Candida albicans ECM33, Ecm33p [A0A1D8PCY4]

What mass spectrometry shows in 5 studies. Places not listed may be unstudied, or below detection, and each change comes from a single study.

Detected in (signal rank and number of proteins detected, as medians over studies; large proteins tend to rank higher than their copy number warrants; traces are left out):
- cultured cells: no. 170 of 3600 (3 studies, 51 to 400)
- bone marrow-derived macrophages (Mus musculus with Candida albicans): no. 530 of 9300 (1 study)

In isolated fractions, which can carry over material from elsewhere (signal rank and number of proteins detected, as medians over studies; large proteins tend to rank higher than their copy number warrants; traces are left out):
- biofilm, extracellular vesicles: no. 100 of 400 (1 study)

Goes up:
- YNB-NAG vs YNB minimal medium [Candida albicans SC5314 cells]: 1.7x (n=4)
- Lee medium vs YNB minimal medium [Candida albicans SC5314 cells]: 2.7x (n=4)

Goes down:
- 15 min copper stress vs before copper, wild type [Candida albicans cells]: 1.7x (n=3)